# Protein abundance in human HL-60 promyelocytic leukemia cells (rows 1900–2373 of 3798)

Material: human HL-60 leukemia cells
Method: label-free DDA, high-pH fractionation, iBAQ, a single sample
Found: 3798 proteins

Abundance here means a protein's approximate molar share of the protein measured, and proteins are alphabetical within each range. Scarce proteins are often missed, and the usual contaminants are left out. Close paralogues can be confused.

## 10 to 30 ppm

| gene name | name |
| --- | --- |
| AARS2 | Alanine--tRNA ligase, mitochondrial |
| ABCF3 | ATP-binding cassette sub-family F member 3 |
| ABHD10 | Palmitoyl-protein thioesterase ABHD10, mitochondrial |
| ACAD8 | Isobutyryl-CoA dehydrogenase, mitochondrial |
| ACSF3 | Malonate--CoA ligase ACSF3, mitochondrial |
| ADGRE5 | Adhesion G protein-coupled receptor E5 |
| AGPS | Alkyldihydroxyacetonephosphate synthase, peroxisomal |
| AHCYL1/AHCYL2 | S-adenosylhomocysteine hydrolase-like protein 1 |
| AIFM2 | Ferroptosis suppressor protein 1 |
| AIP | AH receptor-interacting protein |
| ALCAM | CD166 antigen |
| ALDH4A1 | Delta-1-pyrroline-5-carboxylate dehydrogenase, mitochondrial |
| ALDH5A1 | Succinate-semialdehyde dehydrogenase, mitochondrial |
| ALG2 | Alpha-1,3/1,6-mannosyltransferase ALG2 |
| ANAPC5 | Anaphase-promoting complex subunit 5 |
| ANGEL2 | Protein angel homolog 2 |
| ANK1 | Ankyrin-1 |
| ANKRD28 | Serine/threonine-protein phosphatase 6 regulatory ankyrin repeat subunit A |
| ANXA5 | Annexin A5 |
| AQR | RNA helicase aquarius |
| ARFGAP3 | ADP-ribosylation factor GTPase-activating protein 3 |
| ARFIP2 | Arfaptin-2 |
| ARHGAP11A/ARHGAP11B | Rho GTPase-activating protein 11A |
| ARID1A | AT-rich interactive domain-containing protein 1A |
| ARID3B | AT-rich interactive domain-containing protein 3B |
| ARIH1 | E3 ubiquitin-protein ligase ARIH1 |
| ARMC5 | Armadillo repeat-containing protein 5 |
| ARMH3 | Armadillo-like helical domain-containing protein 3 |
| ARRB1 | Beta-arrestin-1 |
| ASCC3 | Activating signal cointegrator 1 complex subunit 3 |
| ATAD1 | Outer mitochondrial transmembrane helix translocase |
| ATG5 | Autophagy protein 5 |
| ATP13A1 | Endoplasmic reticulum transmembrane helix translocase |
| ATP2B1 | Plasma membrane calcium-transporting ATPase 1 |
| ATPAF1 | ATP synthase mitochondrial F1 complex assembly factor 1 |
| AUP1 | Lipid droplet-regulating VLDL assembly factor AUP1 |
| AURKA | Aurora kinase A |
| AURKB | Aurora kinase B |
| BAG5 | BAG family molecular chaperone regulator 5 |
| BAZ1B | Tyrosine-protein kinase BAZ1B |
| BCAP31 | B-cell receptor-associated protein 31 |
| BCAT1 | Branched-chain-amino-acid aminotransferase, cytosolic |
| BCKDK | Branched-chain alpha-ketoacid dehydrogenase kinase |
| BCS1L | Mitochondrial chaperone BCS1 |
| BLMH | Bleomycin hydrolase |
| BLVRA | Biliverdin reductase A |
| BRAT1 | Integrator complex assembly factor BRAT1 |
| BTAF1 | TATA-binding protein-associated factor 172 |
| CA2 | Carbonic anhydrase 2 |
| CAMK2G/CAMK2B | Calcium/calmodulin-dependent protein kinase type II subunit gamma |
| CASP2 | Caspase-2 |
| CAVIN1 | Caveolae-associated protein 1 |
| CBL | E3 ubiquitin-protein ligase CBL |
| CCDC22 | Coiled-coil domain-containing protein 22 |
| CCDC51 | Mitochondrial potassium channel |
| CCDC6 | Coiled-coil domain-containing protein 6 |
| CCDC88B | Coiled-coil domain-containing protein 88B |
| CCNB1 | G2/mitotic-specific cyclin-B1 |
| CCPG1 | Cell cycle progression protein 1 |
| CDC40 | Pre-mRNA-processing factor 17 |
| CDC42EP4 | Cdc42 effector protein 4 |
| CDK11B/CDK11A | Cyclin-dependent kinase 11B |
| CDKN2AIP | CDKN2A-interacting protein |
| CELF1 | CUGBP Elav-like family member 1 |
| CHD1L | Chromodomain-helicase-DNA-binding protein 1-like |
| CHP1 | Calcineurin B homologous protein 1 |
| CMTR1 | Cap-specific mRNA (nucleoside-2'-O-)-methyltransferase 1 |
| CNOT7 | CCR4-NOT transcription complex subunit 7 |
| CNOT9 | CCR4-NOT transcription complex subunit 9 |
| COA7 | Cytochrome c oxidase assembly factor 7 |
| COLGALT1 | Procollagen galactosyltransferase 1 |
| COPS5 | COP9 signalosome complex subunit 5 |
| COQ5 | 2-methoxy-6-polyprenyl-1,4-benzoquinol methylase, mitochondrial |
| CPD | Carboxypeptidase D |
| CPOX | Oxygen-dependent coproporphyrinogen-III oxidase, mitochondrial |
| CPSF4 | Cleavage and polyadenylation specificity factor subunit 4 |
| CRYBG1 | Beta/gamma crystallin domain-containing protein 1 |
| CSNK1A1/CSNK1A1L | Casein kinase I isoform alpha |
| CTNNBL1 | Beta-catenin-like protein 1 |
| CTPS2 | CTP synthase 2 |
| CTSB | Cathepsin B |
| CUL2 | Cullin-2 |
| CUL3 | Cullin-3 |
| CUL5 | Cullin-5 |
| CWC27 | Spliceosome-associated protein CWC27 homolog |
| CYB5R1 | NADH-cytochrome b5 reductase 1 |
| DCP1A | mRNA-decapping enzyme 1A |
| DCP2 | m7GpppN-mRNA hydrolase |
| DCTN1 | Dynactin subunit 1 |
| DCTN4 | Dynactin subunit 4 |
| DDI2 | Protein DDI1 homolog 2 |
| DDX50 | ATP-dependent RNA helicase DDX50 |
| DDX52 | Probable ATP-dependent RNA helicase DDX52 |
| DECR2 | Peroxisomal 2,4-dienoyl-CoA reductase [(3E)-enoyl-CoA-producing] |
| DFFB | DNA fragmentation factor subunit beta |
| DHX30 | ATP-dependent RNA helicase DHX30 |
| DHX36 | ATP-dependent DNA/RNA helicase DHX36 |
| DHX37 | Probable ATP-dependent RNA helicase DHX37 |
| DNAAF5 | Dynein axonemal assembly factor 5 |
| DNAJC13 | DnaJ homolog subfamily C member 13 |
| DNAJC2 | DnaJ homolog subfamily C member 2 |
| DOHH | Deoxyhypusine hydroxylase |
| DPP9 | Dipeptidyl peptidase 9 |
| DYRK1A | Dual specificity tyrosine-phosphorylation-regulated kinase 1A |
| EAPP | E2F-associated phosphoprotein |
| EDC3 | Enhancer of mRNA-decapping protein 3 |
| EDC4 | Enhancer of mRNA-decapping protein 4 |
| EEA1 | Early endosome antigen 1 |
| EEF1AKMT4/EEF1AKMT4-ECE2 | EEF1A lysine methyltransferase 4 |
| EHD4 | EH domain-containing protein 4 |
| EIF1AX/EIF1AY | Eukaryotic translation initiation factor 1A, X-chromosomal |
| EIF2AK2 | Interferon-induced, double-stranded RNA-activated protein kinase |
| EIPR1 | EARP and GARP complex-interacting protein 1 |
| ELF1 | ETS-related transcription factor Elf-1 |
| ELP1 | Elongator complex protein 1 |
| EMC8 | ER membrane protein complex subunit 8 |
| EML2 | Echinoderm microtubule-associated protein-like 2 |
| EPS15L1 | Epidermal growth factor receptor substrate 15-like 1 |
| ERGIC2 | Endoplasmic reticulum-Golgi intermediate compartment protein 2 |
| ERLIN2 | Erlin-2 |
| ERMP1 | Endoplasmic reticulum metallopeptidase 1 |
| ESF1 | ESF1 homolog |
| EVL | Ena/VASP-like protein |
| EXOC3 | Exocyst complex component 3 |
| EXOC5 | Exocyst complex component 5 |
| EXOSC1 | Exosome complex component CSL4 |
| EXOSC2 | Exosome complex component RRP4 |
| EZH2 | Histone-lysine N-methyltransferase EZH2 |
| FAM98C | Protein FAM98C |
| FANCI | Fanconi anemia group I protein |
| FBXO9 | F-box only protein 9 |
| FHL2 | Four and a half LIM domains protein 2 |
| FIP1L1 | Pre-mRNA 3'-end-processing factor FIP1 |
| FLNC | Filamin-C |
| FNBP1 | Formin-binding protein 1 |
| FNTA | Protein farnesyltransferase/geranylgeranyltransferase type-1 subunit alpha |
| FTO | Alpha-ketoglutarate-dependent dioxygenase FTO |
| FTSJ3 | pre-rRNA 2'-O-ribose RNA methyltransferase FTSJ3 |
| FUBP3 | Far upstream element-binding protein 3 |
| GALNT1 | Polypeptide N-acetylgalactosaminyltransferase 1 |
| GALNT7 | N-acetylgalactosaminyltransferase 7 |
| GDE1 | Glycerophosphodiester phosphodiesterase 1 |
| GFPT1 | Glutamine--fructose-6-phosphate aminotransferase [isomerizing] 1 |
| GIGYF2 | GRB10-interacting GYF protein 2 |
| GIPC1 | PDZ domain-containing protein GIPC1 |
| GIT1 | ARF GTPase-activating protein GIT1 |
| GLE1 | mRNA export factor GLE1 |
| GMDS | GDP-mannose 4,6 dehydratase |
| GMNN | Geminin |
| GNAQ | Guanine nucleotide-binding protein G(q) subunit alpha |
| GOLGA3 | Golgin subfamily A member 3 |
| GON4L | GON-4-like protein |
| GORASP2 | Golgi reassembly-stacking protein 2 |
| GRK2 | Beta-adrenergic receptor kinase 1 |
| GSK3B | Glycogen synthase kinase-3 beta |
| GTF2H2/GTF2H2C | General transcription factor IIH subunit 2 |
| GTPBP10 | GTP-binding protein 10 |
| GYS1 | Glycogen [starch] synthase, muscle |
| HAGH | Hydroxyacylglutathione hydrolase, mitochondrial |
| HELLS | Lymphoid-specific helicase |
| HMBOX1 | Homeobox-containing protein 1 |
| HMBS | Porphobilinogen deaminase |
| HMMR | Hyaluronan mediated motility receptor |
| HNRNPLL | Heterogeneous nuclear ribonucleoprotein L-like |
| HSF1 | Heat shock factor protein 1 |
| HSH2D | Hematopoietic SH2 domain-containing protein |
| HSPA13 | Heat shock 70 kDa protein 13 |
| HSPA14 | Heat shock 70 kDa protein 14 |
| HSPA2 | Heat shock-related 70 kDa protein 2 |
| HSPBP1 | Hsp70-binding protein 1 |
| HTATSF1 | 17S U2 SnRNP complex component HTATSF1 |
| HUWE1 | E3 ubiquitin-protein ligase HUWE1 |
| IDI1 | Isopentenyl-diphosphate Delta-isomerase 1 |
| IFT20 | Intraflagellar transport protein 20 homolog |
| IFT88 | Intraflagellar transport protein 88 homolog |
| IGF2BP3 | Insulin-like growth factor 2 mRNA-binding protein 3 |
| IGF2R | Cation-independent mannose-6-phosphate receptor |
| IKZF1 | DNA-binding protein Ikaros |
| IL16 | Pro-interleukin-16 |
| IMPA1 | Inositol monophosphatase 1 |
| INTS13 | Integrator complex subunit 13 |
| INTS3 | Integrator complex subunit 3 |
| IPO4 | Importin-4 |
| IRAK1 | Interleukin-1 receptor-associated kinase 1 |
| ITGA5 | Integrin alpha-5 |
| ITPA | Inosine triphosphate pyrophosphatase |
| KAT5 | Histone acetyltransferase KAT5 |
| KDM3B | Lysine-specific demethylase 3B |
| KDSR | 3-ketodihydrosphingosine reductase |
| KGD4 | Alpha-ketoglutarate dehydrogenase component 4 |
| KIF11 | Kinesin-like protein KIF11 |
| KIF15 | Kinesin-like protein KIF15 |
| KIF20A | Kinesin-like protein KIF20A |
| KIF4A | Chromosome-associated kinesin KIF4A |
| KLC4 | Kinesin light chain 4 |
| KNSTRN | Small kinetochore-associated protein |
| KPNA1 | Importin subunit alpha-5 |
| KTN1 | Kinectin |
| LACTB2 | Endoribonuclease LACTB2 |
| LANCL1 | Glutathione S-transferase LANCL1 |
| LAS1L | Ribosomal biogenesis protein LAS1L |
| LEO1 | RNA polymerase-associated protein LEO1 |
| LETM1 | Mitochondrial proton/calcium exchanger protein |
| LIG1 | DNA ligase 1 |
| LIMA1 | LIM domain and actin-binding protein 1 |
| LNPEP | Leucyl-cystinyl aminopeptidase |
| LRP2 | Low-density lipoprotein receptor-related protein 2 |
| LRWD1 | Leucine-rich repeat and WD repeat-containing protein 1 |
| MAN2B2 | Epididymis-specific alpha-mannosidase |
| MAP1S | Microtubule-associated protein 1S |
| MARCHF5 | E3 ubiquitin-protein ligase MARCHF5 |
| MCAT | Malonyl-CoA-acyl carrier protein transacylase, mitochondrial |
| MDC1 | Mediator of DNA damage checkpoint protein 1 |
| MDN1 | Midasin |
| MED15 | Mediator of RNA polymerase II transcription subunit 15 |
| MED17 | Mediator of RNA polymerase II transcription subunit 17 |
| MEMO1 | Protein MEMO1 |
| METTL1 | tRNA (guanine-N(7)-)-methyltransferase |
| METTL16 | RNA N(6)-adenosine-methyltransferase METTL16 |
| MFN2 | Mitofusin-2 |
| MIA3 | Transport and Golgi organization protein 1 homolog |
| MIPEP | Mitochondrial intermediate peptidase |
| MIS18BP1 | Mis18-binding protein 1 |
| MMAB | Corrinoid adenosyltransferase MMAB |
| MMS22L | Protein MMS22-like |
| MMUT | Methylmalonyl-CoA mutase, mitochondrial |
| MRPL1 | Large ribosomal subunit protein uL1m |
| MRPL28 | Large ribosomal subunit protein bL28m |
| MRPL3 | Large ribosomal subunit protein uL3m |
| MRPL45 | Large ribosomal subunit protein mL45 |
| MRPL9 | Large ribosomal subunit protein bL9m |
| MRPS12 | Small ribosomal subunit protein uS12m |
| MRPS31 | Small ribosomal subunit protein mS31 |
| MRPS34 | Small ribosomal subunit protein mS34 |
| MTFP1 | Mitochondrial fission process protein 1 |
| MTIF2 | Translation initiation factor IF-2, mitochondrial |
| MTMR4 | Phosphatidylinositol-3,5-bisphosphate 3-phosphatase MTMR4 |
| MTPAP | Poly(A) RNA polymerase, mitochondrial |
| MTX2 | Metaxin-2 |
| NAE1 | NEDD8-activating enzyme E1 regulatory subunit |
| NAGK | N-acetyl-D-glucosamine kinase |
| NBN | Nibrin |
| NCAPG2 | Condensin-2 complex subunit G2 |
| NCK1 | SH2/SH3 adapter protein NCK1 |
| NCKAP1L | Nck-associated protein 1-like |
| NDUFB9 | NADH dehydrogenase [ubiquinone] 1 beta subcomplex subunit 9 |
| NDUFS1 | NADH-ubiquinone oxidoreductase 75 kDa subunit, mitochondrial |
| NECAP2 | Adaptin ear-binding coat-associated protein 2 |
| NEK7 | Serine/threonine-protein kinase Nek7 |
| NELFE | Negative elongation factor E |
| NEMF | Ribosome quality control complex subunit NEMF |
| NFAT5 | Nuclear factor of activated T-cells 5 |
| NFKB1 | Nuclear factor NF-kappa-B p105 subunit |
| NFS1 | Cysteine desulfurase |
| NHLRC3 | NHL repeat-containing protein 3 |
| NIBAN1 | Protein Niban 1 |
| NIPSNAP2 | Protein NipSnap homolog 2 |
| NIPSNAP3A | Protein NipSnap homolog 3A |
| NOB1 | RNA-binding protein NOB1 |
| NOC3L | Nucleolar complex protein 3 homolog |
| NOL6 | Nucleolar protein 6 |
| NOLC1 | Nucleolar and coiled-body phosphoprotein 1 |
| NOM1 | Nucleolar MIF4G domain-containing protein 1 |
| NOP14 | Nucleolar protein 14 |
| NQO2 | Ribosyldihydronicotinamide dehydrogenase [quinone] |
| NRBP1 | Nuclear receptor-binding protein |
| NT5C3A | Cytosolic 5'-nucleotidase 3A |
| NT5DC1 | 5'-nucleotidase domain-containing protein 1 |
| NUB1 | NEDD8 ultimate buster 1 |
| NUDCD3 | NudC domain-containing protein 3 |
| NUDT19 | Acyl-coenzyme A diphosphatase NUDT19 |
| NUP160 | Nuclear pore complex protein Nup160 |
| ODR4 | Protein odr-4 homolog |
| OK/KNS-cl.6 | Ribosomal protein S2 |
| OPA1 | Dynamin-like GTPase OPA1, mitochondrial |
| OSBP | Oxysterol-binding protein 1 |
| OSBPL8 | Oxysterol-binding protein-related protein 8 |
| P4HA2 | Prolyl 4-hydroxylase subunit alpha-2 |
| PAK1 | Serine/threonine-protein kinase PAK 1 |
| PANK4 | 4'-phosphopantetheine phosphatase |
| PAPOLA | Poly(A) polymerase alpha |
| PAXBP1 | PAX3- and PAX7-binding protein 1 |
| PCYT1A/PCYT1B | Choline-phosphate cytidylyltransferase A |
| PDIA5 | Protein disulfide-isomerase A5 |
| PDS5B | Sister chromatid cohesion protein PDS5 homolog B |
| PECAM1 | Platelet endothelial cell adhesion molecule |
| PELP1 | Proline-, glutamic acid- and leucine-rich protein 1 |
| PEX5 | Peroxisomal targeting signal 1 receptor |
| PHF6 | PHD finger protein 6 |
| PICALM | Phosphatidylinositol-binding clathrin assembly protein |
| PIGG | GPI ethanolamine phosphate transferase 2, catalytic subunit |
| PIGK | GPI-anchor transamidase |
| PIK3R4 | Phosphoinositide 3-kinase regulatory subunit 4 |
| PITHD1 | PITH domain-containing protein 1 |
| PITRM1 | Presequence protease, mitochondrial |
| PITX1 | Pituitary homeobox 1 |
| PKMYT1 | Membrane-associated tyrosine- and threonine-specific cdc2-inhibitory kinase |
| PKP4 | Plakophilin-4 |
| PLCB2 | 1-phosphatidylinositol 4,5-bisphosphate phosphodiesterase beta-2 |
| PLCG1 | 1-phosphatidylinositol 4,5-bisphosphate phosphodiesterase gamma-1 |
| PLOD1 | Procollagen-lysine,2-oxoglutarate 5-dioxygenase 1 |
| PLS1 | Plastin-1 |
| PLXNB2 | Plexin-B2 |
| POFUT1 | GDP-fucose protein O-fucosyltransferase 1 |
| POGZ | Pogo transposable element with ZNF domain |
| POLA1 | DNA polymerase alpha catalytic subunit |
| POLA2 | DNA polymerase alpha subunit B |
| POLDIP3 | Polymerase delta-interacting protein 3 |
| POLR1A | DNA-directed RNA polymerase I subunit RPA1 |
| POLR1B | DNA-directed RNA polymerase I subunit RPA2 |
| POLR1E | DNA-directed RNA polymerase I subunit RPA49 |
| POU2F3/POU2F1 | POU domain, class 2, transcription factor 3 |
| PPP1R10 | Serine/threonine-protein phosphatase 1 regulatory subunit 10 |
| PPP1R2B/PPP1R2 | Protein phosphatase inhibitor 2 family member B |
| PPP2R1B | Serine/threonine-protein phosphatase 2A 65 kDa regulatory subunit A beta isoform |
| PPP2R5E | Serine/threonine-protein phosphatase 2A 56 kDa regulatory subunit epsilon isoform |
| PPP3R1 | Calcineurin subunit B type 1 |
| PPP4R1 | Serine/threonine-protein phosphatase 4 regulatory subunit 1 |
| PRKAG1 | 5'-AMP-activated protein kinase subunit gamma-1 |
| PRKCB | Protein kinase C beta type |
| PRPSAP2 | Phosphoribosyl pyrophosphate synthase-associated protein 2 |
| PRRC2C | Protein PRRC2C |
| PTEN | Phosphatidylinositol 3,4,5-trisphosphate 3-phosphatase and dual-specificity protein phosphatase PTEN |
| PTGES2 | Prostaglandin E synthase 2 |
| PTGR3 | Prostaglandin reductase 3 |
| PTPMT1 | Phosphatidylglycerophosphatase and protein-tyrosine phosphatase 1 |
| PTPN1 | Tyrosine-protein phosphatase non-receptor type 1 |
| PWP2 | Periodic tryptophan protein 2 homolog |
| PYCR3 | Pyrroline-5-carboxylate reductase 3 |
| QRICH1 | Transcriptional regulator QRICH1 |
| RAB32 | Ras-related protein Rab-32 |
| RAB3GAP2 | Rab3 GTPase-activating protein non-catalytic subunit |
| RAE1 | mRNA export factor RAE1 |
| RASGRP2 | RAS guanyl-releasing protein 2 |
| RAVER2 | Ribonucleoprotein PTB-binding 2 |
| RBM17 | Splicing factor 45 |
| RBM26 | RNA-binding protein 26 |
| RBM42 | RNA-binding protein 42 |
| RBM5 | RNA-binding protein 5 |
| RELA | Transcription factor p65 |
| REPS1 | RalBP1-associated Eps domain-containing protein 1 |
| RFC3 | Replication factor C subunit 3 |
| RFTN1 | Raftlin |
| RLIG1 | RNA ligase 1 |
| RMDN3 | Regulator of microtubule dynamics protein 3 |
| RNF2 | E3 ubiquitin-protein ligase RING2 |
| RNF20 | E3 ubiquitin-protein ligase BRE1A |
| RO60 | RNA-binding protein RO60 |
| RPF2 | Ribosome production factor 2 homolog |
| RPGR | X-linked retinitis pigmentosa GTPase regulator |
| RPL26 | Large ribosomal subunit protein uL24 |
| RPRD2 | Regulation of nuclear pre-mRNA domain-containing protein 2 |
| RPTOR | Regulatory-associated protein of mTOR |
| RRP8 | Ribosomal RNA-processing protein 8 |
| RXRB/RXRA | Retinoic acid receptor RXR-beta |
| SAAL1 | Protein SAAL1 |
| SAMSN1 | SAM domain-containing protein SAMSN-1 |
| SARAF | Store-operated calcium entry-associated regulatory factor |
| SART3 | Spliceosome associated factor 3, U4/U6 recycling protein |
| SBDS | Ribosome maturation protein SBDS |
| SBNO1 | Protein strawberry notch homolog 1 |
| SCAF4 | SR-related and CTD-associated factor 4 |
| SCO1 | Protein SCO1 homolog, mitochondrial |
| SEC16A | Protein transport protein Sec16A |
| SEC31A | Protein transport protein Sec31A |
| SEH1L | Nucleoporin SEH1 |
| SEPHS1 | Selenide, water dikinase 1 |
| SERPINB6 | Serpin B6 |
| SFXN3 | Sideroflexin-3 |
| SIN3A | Paired amphipathic helix protein Sin3a |
| SLC25A22 | Mitochondrial glutamate carrier 1 |
| SLC25A36/SLC25A33 | Solute carrier family 25 member 36 |
| SLC38A5 | Sodium-coupled neutral amino acid transporter 5 |
| SLC38A7 | Sodium-coupled neutral amino acid transporter 7 |
| SLTM | SAFB-like transcription modulator |
| SMARCC1 | SWI/SNF complex subunit SMARCC1 |
| SMARCC2 | SWI/SNF complex subunit SMARCC2 |
| SMPD4 | Sphingomyelin phosphodiesterase 4 |
| SMYD3 | Histone-lysine N-methyltransferase SMYD3 |
| SNRNP70 | U1 small nuclear ribonucleoprotein 70 kDa |
| SNX27 | Sorting nexin-27 |
| SON | Protein SON |
| SPAST | Spastin |
| SPATS2L | SPATS2-like protein |
| SRRM1 | Serine/arginine repetitive matrix protein 1 |
| STAG2 | Cohesin subunit SA-2 |
| STAMBP | STAM-binding protein |
| STAR | Steroidogenic acute regulatory protein, mitochondrial |
| STAT3 | Signal transducer and activator of transcription 3 |
| STK10 | Serine/threonine-protein kinase 10 |
| STRN | Striatin |
| STXBP3 | Syntaxin-binding protein 3 |
| SUGP1 | SURP and G-patch domain-containing protein 1 |
| SUPT6H | Transcription elongation factor SPT6 |
| TACC1 | Transforming acidic coiled-coil-containing protein 1 |
| TAF5 | Transcription initiation factor TFIID subunit 5 |
| TAF5L | TAF5-like RNA polymerase II p300/CBP-associated factor-associated factor 65 kDa subunit 5L |
| TAMM41 | Phosphatidate cytidylyltransferase, mitochondrial |
| TANGO6 | Transport and Golgi organization protein 6 homolog |
| TAP2 | Antigen peptide transporter 2 |
| TARS2 | Threonine--tRNA ligase, mitochondrial |
| TAX1BP1 | Tax1-binding protein 1 |
| TBC1D24 | TBC1 domain family member 24 |
| TBC1D5 | TBC1 domain family member 5 |
| TERF2IP | Telomeric repeat-binding factor 2-interacting protein 1 |
| THOC2 | THO complex subunit 2 |
| THUMPD1 | THUMP domain-containing protein 1 |
| TIMM44 | Mitochondrial import inner membrane translocase subunit TIM44 |
| TMEM106B | Transmembrane protein 106B |
| TMEM9B | Transmembrane protein 9B |
| TMX3 | Protein disulfide-isomerase TMX3 |
| TOE1 | Target of EGR1 protein 1 |
| TOR1B | Torsin-1B |
| TOR3A | Torsin-3A |
| TPX2 | Targeting protein for Xklp2 |
| TRADD | Tumor necrosis factor receptor type 1-associated DEATH domain protein |
| TRAF2 | TNF receptor-associated factor 2 |
| TRIP12 | E3 ubiquitin-protein ligase TRIP12 |
| TRMT6 | tRNA (adenine(58)-N(1))-methyltransferase non-catalytic subunit TRM6 |
| TRMU | Mitochondrial tRNA-specific 2-thiouridylase 1 |
| TRUB1 | Pseudouridylate synthase TRUB1 |
| TSC1 | Hamartin |
| TSC22D4 | TSC22 domain family protein 4 |
| TSR3 | 18S rRNA aminocarboxypropyltransferase |
| TST | Thiosulfate sulfurtransferase |
| TTC19 | Tetratricopeptide repeat protein 19, mitochondrial |
| TXNRD2 | Thioredoxin reductase 2, mitochondrial |
| UBAC2 | Ubiquitin-associated domain-containing protein 2 |
| UBE2C | Ubiquitin-conjugating enzyme E2 C |
| UBE2O | (E3-independent) E2 ubiquitin-conjugating enzyme |
| UBE3C | Ubiquitin-protein ligase E3C |
| UBE4A | Ubiquitin conjugation factor E4 A |
| UBP1 | Upstream-binding protein 1 |
| UBXN7 | UBX domain-containing protein 7 |
| UNC45A | Protein unc-45 homolog A |
| UPF3B | Regulator of nonsense transcripts 3B |
| URB1 | Nucleolar pre-ribosomal-associated protein 1 |
| USF2/USF1 | Upstream stimulatory factor 2 |
| USO1 | General vesicular transport factor p115 |
| USP39 | Ubiquitin carboxyl-terminal hydrolase 39 |
| USP7 | Ubiquitin carboxyl-terminal hydrolase 7 |
| UTP11 | Probable U3 small nucleolar RNA-associated protein 11 |
| UTP4 | U3 small nucleolar RNA-associated protein 4 homolog |
| VAV1 | Proto-oncogene vav |
| VPS11 | Vacuolar protein sorting-associated protein 11 homolog |
| VPS26B | Vacuolar protein sorting-associated protein 26B |
| VPS28 | Vacuolar protein sorting-associated protein 28 homolog |
| VPS45 | Vacuolar protein sorting-associated protein 45 |
| VRK1 | Serine/threonine-protein kinase VRK1 |
| WDFY1 | WD repeat and FYVE domain-containing protein 1 |
| WDR18 | WD repeat-containing protein 18 |
| WDR26 | WD repeat-containing protein 26 |
| WDR44 | WD repeat-containing protein 44 |
| WDR45B | WD repeat domain phosphoinositide-interacting protein 3 |
| WDR48 | WD repeat-containing protein 48 |
| WDR55 | WD repeat-containing protein 55 |
| WRNIP1 | ATPase WRNIP1 |
| XAB2 | Pre-mRNA-splicing factor SYF1 |
| XRN2 | 5'-3' exoribonuclease 2 |
| YTHDF3 | YTH domain-containing family protein 3 |
| ZBTB7A | Zinc finger and BTB domain-containing protein 7A |
| ZBTB7B | Zinc finger and BTB domain-containing protein 7B |
| ZC3H14 | Zinc finger CCCH domain-containing protein 14 |
| ZFAND6 | AN1-type zinc finger protein 6 |
| ZFR | Zinc finger RNA-binding protein |
| ZMIZ2/ZMIZ1 | Zinc finger MIZ domain-containing protein 2 |
| ZNF22 | Zinc finger protein 22 |
| ZNF24 | Zinc finger protein 24 |
| ZNF512 | Zinc finger protein 512 |
| ZNF574 | Zinc finger protein 574 |
| ZNF732 | Zinc finger protein 732 |
| ZWINT | Outer kinetochore KNL1 complex subunit ZWINT |

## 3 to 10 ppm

| symbol | protein |
| --- | --- |
| GLUL | Glutamine synthetase |
| PHKG2 | Phosphorylase b kinase gamma catalytic chain, liver/testis isoform |